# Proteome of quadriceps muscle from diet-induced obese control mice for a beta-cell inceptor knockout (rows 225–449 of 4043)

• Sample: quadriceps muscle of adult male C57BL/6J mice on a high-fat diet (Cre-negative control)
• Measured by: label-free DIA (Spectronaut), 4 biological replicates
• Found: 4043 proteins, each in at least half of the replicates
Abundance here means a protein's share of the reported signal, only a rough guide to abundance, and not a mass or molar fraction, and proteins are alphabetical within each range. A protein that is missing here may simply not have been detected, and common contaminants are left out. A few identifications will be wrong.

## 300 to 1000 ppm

| gene | protein |
| --- | --- |
| Acad12 | Acyl-Coenzyme A dehydrogenase family, member 12 |
| Acads | Short-chain specific acyl-CoA dehydrogenase, mitochondrial |
| Aldoc | Fructose-bisphosphate aldolase C |
| Atl2 | Atlastin-2 |
| Atp5f1e | ATP synthase F(1) complex subunit epsilon, mitochondrial |
| Atp5mk | ATP synthase F(0) complex subunit k, mitochondrial |
| Atp5pb | ATP synthase peripheral stalk subunit b, mitochondrial |
| Ca2 | Carbonic anhydrase 2 |
| Cox4i1 | Cytochrome c oxidase subunit 4 isoform 1, mitochondrial |
| Crip1 | Cysteine-rich protein 1 |
| Dlst | Dihydrolipoyllysine-residue succinyltransferase component of 2-oxoglutarate dehydrogenase complex, mitochondrial |
| Eef1d | Isoform of P57776, Elongation factor 1-delta |
| Ehd2 | EH domain-containing protein 2 |
| Eif4e3 | Eukaryotic translation initiation factor 4E type 3 |
| Glrx3 | Glutaredoxin-3 |
| Gys2 | Glycogen [starch] synthase, liver |
| H1-2 | Histone H1.2 |
| H2ax | Histone H2AX |
| Hspb2 | Heat shock protein beta-2 |
| Klhl41 | Kelch-like protein 41 |
| Lamb1 | Laminin subunit beta-1 |
| Lypla1 | Acyl-protein thioesterase 1 |
| Mtch2 | Mitochondrial carrier homolog 2 |
| Mtm1 | Myotubularin |
| Mybpc2 | Myosin-binding protein C, fast-type |
| Naa10 | Isoform of Q9QY36, N-acetyltransferase domain-containing protein |
| Ndufs3 | NADH dehydrogenase [ubiquinone] iron-sulfur protein 3, mitochondrial |
| Nid1 | Nidogen-1 |
| Otub1 | Ubiquitin thioesterase OTUB1 |
| Phpt1 | 14 kDa phosphohistidine phosphatase |
| Plec | Plectin |
| Prkaa2 | 5'-AMP-activated protein kinase catalytic subunit alpha-2 |
| Rab10 | Ras-related protein Rab-10 |
| Reep5 | Isoform of Q60870, Receptor expression-enhancing protein |
| Rps11 | Small ribosomal subunit protein uS17 |
| Samm50 | Sorting and assembly machinery component 50 homolog |
| Slc25a4 | ADP/ATP translocase 1 |
| Spr | Isoform of Q64105, Sepiapterin reductase |
| Stac3 | SH3 and cysteine-rich domain-containing protein 3 |
| Syt12 | Synaptotagmin-12 |
| Tenm4 | Teneurin-4 |
| Tf | Serotransferrin |
| Tigar | Fructose-2,6-bisphosphatase TIGAR |
| Tma7 | Translation machinery-associated protein 7 |
| Tmem11 | Transmembrane protein 11, mitochondrial |
| Tsn | Translin |
| Ube2l3 | Ubiquitin-conjugating enzyme E2 L3 |
| Ube2v2 | Ubiquitin-conjugating enzyme E2 variant 2 |
| Uqcrq | Cytochrome b-c1 complex subunit 8 |
| Vcp | Transitional endoplasmic reticulum ATPase |
| Zfyve19 | Abscission/NoCut checkpoint regulator |

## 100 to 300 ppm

| symbol | protein |
| --- | --- |
| Abcf2 | ATP-binding cassette sub-family F member 2 |
| Acat1 | Acetyl-CoA acetyltransferase, mitochondrial |
| Acot1 | Acyl-coenzyme A thioesterase 1 |
| Actbl2 | Beta-actin-like protein 2 |
| Acyp1 | Acylphosphatase-1 |
| Adsl | Adenylosuccinate lyase |
| Ahcy | Adenosylhomocysteinase |
| Aimp2 | Aminoacyl tRNA synthase complex-interacting multifunctional protein 2 |
| Aldh1a1 | Aldehyde dehydrogenase 1A1 |
| Aldh2 | Aldehyde dehydrogenase, mitochondrial |
| Aldh4a1 | Delta-1-pyrroline-5-carboxylate dehydrogenase, mitochondrial |
| Anxa11 | Annexin A11 |
| Anxa2 | Annexin A2 |
| Apoo | MICOS complex subunit Mic26 |
| Arhgdia | Rho GDP-dissociation inhibitor 1 |
| Asrgl1 | Isoaspartyl peptidase/L-asparaginase |
| Atp1a2 | Sodium/potassium-transporting ATPase subunit alpha-2 |
| Atp5mf | ATP synthase F(0) complex subunit f, mitochondrial |
| Bag3 | BAG family molecular chaperone regulator 3 |
| Banf1 | Barrier-to-autointegration factor |
| Bcat2 | Branched-chain-amino-acid aminotransferase, mitochondrial |
| Bin1 | Myc box-dependent-interacting protein 1 |
| Bpgm | Bisphosphoglycerate mutase |
| Cacna2d1 | Voltage-dependent calcium channel subunit alpha-2/delta-1 |
| Calu | Isoform of O35887, Calumenin |
| Camk2g | Calcium/calmodulin-dependent protein kinase type II subunit gamma |
| Cap2 | Adenylyl cyclase-associated protein 2 |
| Cd36 | Platelet glycoprotein 4 |
| Cdc42 | Cell division control protein 42 homolog |
| Cdh13 | Cadherin-13 |
| Chchd3 | MICOS complex subunit Mic19 |
| Clip1 | Isoform of Q922J3, CAP-Gly domain-containing linker protein 1 |
| Cltc | Clathrin heavy chain 1 |
| Cmbl | Carboxymethylenebutenolidase homolog |
| Cmpk1 | UMP-CMP kinase |
| Cndp2 | Cytosolic non-specific dipeptidase |
| Col12a1 | Collagen alpha-1(XII) chain |
| Coq9 | Ubiquinone biosynthesis protein COQ9, mitochondrial |
| Crat | Carnitine O-acetyltransferase |
| Cse1l | Exportin-2 |
| Ctsb | Cathepsin B |
| Cyb5r1 | NADH-cytochrome b5 reductase 1 |
| Cyc1 | Cytochrome c1, heme protein, mitochondrial |
| Dars1 | Aspartate--tRNA ligase, cytoplasmic |
| Dcn | Decorin |
| Dctn2 | Dynactin subunit 2 |
| Dnm1l | Dynamin-1-like protein |
| Dynll1 | Dynein light chain 1, cytoplasmic |
| Dysf | Dysferlin |
| Eef1g | Elongation factor 1-gamma |
| Eef2 | Elongation factor 2 |
| Ehd1 | EH domain-containing protein 1 |
| Ehd3 | EH domain-containing protein 3 |
| Eif2b5 | Translation initiation factor eIF2B subunit epsilon |
| Eif3h | Eukaryotic translation initiation factor 3 subunit H |
| Elob | Elongin-B |
| Eno1 | Alpha-enolase |
| Ephx2 | Bifunctional epoxide hydrolase 2 |
| Eppk1 | Epiplakin |
| Etfa | Electron transfer flavoprotein subunit alpha, mitochondrial |
| Fitm1 | Fat storage-inducing transmembrane protein 1 |
| Fth1 | Ferritin heavy chain |
| Fundc2 | FUN14 domain-containing protein 2 |
| Gatd3 | Glutamine amidotransferase-like class 1 domain-containing protein 3, mitochondrial |
| Gc | Vitamin D-binding protein |
| Glrx5 | Glutaredoxin-related protein 5, mitochondrial |
| Glud1 | Glutamate dehydrogenase 1, mitochondrial |
| Gnas | Guanine nucleotide-binding protein G(s) subunit alpha isoforms short |
| Gpd2 | Glycerol-3-phosphate dehydrogenase, mitochondrial |
| Gpx4 | Phospholipid hydroperoxide glutathione peroxidase GPX4 |
| Gsto1 | Glutathione S-transferase omega-1 |
| Hk2 | Hexokinase-2 |
| Hmox2 | Heme oxygenase 2 |
| Hnrnpa3 | Heterogeneous nuclear ribonucleoprotein A3 |
| Hspa12b | Heat shock 70 kDa protein 12B |
| Hspa1b/Hspa1a | Heat shock 70 kDa protein 1B |
| Hspb1 | Heat shock protein beta-1 |
| Hspb8 | Heat shock protein beta-8 |
| Idh2 | Isocitrate dehydrogenase [NADP], mitochondrial |
| Impa1 | Inositol monophosphatase 1 |
| Jph2 | Junctophilin-2 |
| Khk | Isoform of P97328, Ketohexokinase |
| Ldb3 | LIM domain-binding protein 3 |
| Lmcd1 | LIM and cysteine-rich domains protein 1 |
| Map2k2 | Dual specificity mitogen-activated protein kinase kinase 2 |
| Map4 | Isoform of P27546, Microtubule-associated protein |
| Mapkapk2 | MAP kinase-activated protein kinase 2 |
| Mcts1 | Malignant T-cell-amplified sequence 1 |
| Mettl7a1 | Methyltransf_11 domain-containing protein |
| Mpz | Isoform of P27573, Myelin peripheral protein |
| Mri1 | Methylthioribose-1-phosphate isomerase |
| Mrpl10 | Large ribosomal subunit protein uL10m |
| Mt-Cyb | Cytochrome b |
| Mtco2 | Cytochrome c oxidase subunit 2 |
| Mtnd5 | NADH-ubiquinone oxidoreductase chain 5 |
| Mybpc1 | Myosin-binding protein C, slow-type |
| Myoz2 | Myozenin-2 |
| Nap1l4 | Nucleosome assembly protein 1-like 4 |
| Ndufa11 | NADH dehydrogenase [ubiquinone] 1 alpha subcomplex subunit 11 |
| Ndufa13 | NADH dehydrogenase [ubiquinone] 1 alpha subcomplex subunit 13 |
| Ndufab1 | Acyl carrier protein, mitochondrial |
| Ndufb4 | NADH dehydrogenase [ubiquinone] 1 beta subcomplex subunit 4 |
| Ndufb5 | NADH dehydrogenase [ubiquinone] 1 beta subcomplex subunit 5, mitochondrial |
| Ndufb6 | NADH dehydrogenase [ubiquinone] 1 beta subcomplex subunit 6 |
| Ndufb7 | NADH dehydrogenase [ubiquinone] 1 beta subcomplex subunit 7 |
| Ndufs4 | NADH dehydrogenase [ubiquinone] iron-sulfur protein 4, mitochondrial |
| Ndufs6 | NADH dehydrogenase [ubiquinone] iron-sulfur protein 6, mitochondrial |
| Ndufv3 | Isoform of Q8BK30, Complex I-9kD |
| Nptn | Neuroplastin |
| Nutf2 | Nuclear transport factor 2 |
| Oat | Ornithine aminotransferase, mitochondrial |
| Pacsin3 | Protein kinase C and casein kinase II substrate protein 3 |
| Pafah1b1 | Platelet-activating factor acetylhydrolase IB subunit beta |
| Paics | Bifunctional phosphoribosylaminoimidazole carboxylase/phosphoribosylaminoimidazole succinocarboxamide synthetase |
| Pbxip1 | Pre-B-cell leukemia transcription factor-interacting protein 1 |
| Pcmt1 | Protein-L-isoaspartate(D-aspartate) O-methyltransferase |
| Pdhb | Pyruvate dehydrogenase E1 component subunit beta, mitochondrial |
| Pgls | 6-phosphogluconolactonase |
| Pgp | Glycerol-3-phosphate phosphatase |
| Phb2 | Prohibitin-2 |
| Phka2 | Phosphorylase b kinase regulatory subunit alpha, liver isoform |
| Ppib | Peptidyl-prolyl cis-trans isomerase B |
| Ppp3ca | Protein phosphatase 3 catalytic subunit alpha |
| Prdx2 | Peroxiredoxin-2 |
| Prxl2b | Prostamide/prostaglandin F synthase |
| Psmb2 | Proteasome subunit beta type-2 |
| Psmc1 | 26S proteasome regulatory subunit 4 |
| Psmd3 | 26S proteasome non-ATPase regulatory subunit 3 |
| Ptpa | Serine/threonine-protein phosphatase 2A activator |
| Pyurf | Protein preY, mitochondrial |
| Rab1a | Ras-related protein Rab-1A |
| Ran | GTP-binding nuclear protein Ran |
| Rars1 | Arginine--tRNA ligase, cytoplasmic |
| Rgn | Regucalcin |
| Rph3a | Rabphilin-3A |
| Rpl15 | Large ribosomal subunit protein eL15 |
| Rpl18 | Large ribosomal subunit protein eL18 |
| Rpl18a | Large ribosomal subunit protein eL20 |
| Rpl21 | Large ribosomal subunit protein eL21 |
| Rpl27 | Large ribosomal subunit protein eL27 |
| Rpl32 | Large ribosomal subunit protein eL32 |
| Rpl35 | Large ribosomal subunit protein uL29 |
| Rpl7a | Large ribosomal subunit protein eL8 |
| Rps15a | Small ribosomal subunit protein uS8 |
| Rps26 | Small ribosomal subunit protein eS26 |
| Rps3 | Small ribosomal subunit protein uS3 |
| Rps6 | Small ribosomal subunit protein eS6 |
| Rraga | Ras-related GTP-binding protein A |
| Sar1b | Small COPII coat GTPase SAR1B |
| Sdhc | Succinate dehydrogenase cytochrome b560 subunit, mitochondrial |
| Sdr39u1 | Epimerase family protein SDR39U1 |
| Serpina1a | Alpha-1-antitrypsin 1-1 |
| Serpine2 | Glia-derived nexin |
| Sgca | Alpha-sarcoglycan |
| Slc16a3 | Monocarboxylate transporter 4 |
| Slc25a12 | Electrogenic aspartate/glutamate antiporter SLC25A12, mitochondrial |
| Smtnl2 | Smoothelin-like protein 2 |
| Snta1 | Alpha-1-syntrophin |
| Stbd1 | Starch-binding domain-containing protein 1 |
| Synpo2 | Synaptopodin-2 |
| Taldo1 | Transaldolase |
| Tmod4 | Tropomodulin-4 |
| Tmpo | Lamina-associated polypeptide 2, isoforms beta/delta/epsilon/gamma |
| Ttn | Titin |
| Ttr | Transthyretin |
| Tuba8 | Tubulin alpha-8 chain |
| Ube2g1 | Ubiquitin-conjugating enzyme E2 G1 |
| Ufd1 | Ubiquitin recognition factor in ER-associated degradation protein 1 |
| Ugp2 | UTP--glucose-1-phosphate uridylyltransferase |
| Usp5 | Ubiquitin carboxyl-terminal hydrolase 5 |
| Vps25 | Vacuolar protein-sorting-associated protein 25 |
| Wars1 | Tryptophan--tRNA ligase, cytoplasmic |
| Wdr1 | WD repeat-containing protein 1 |
| Ywhag | 14-3-3 protein gamma |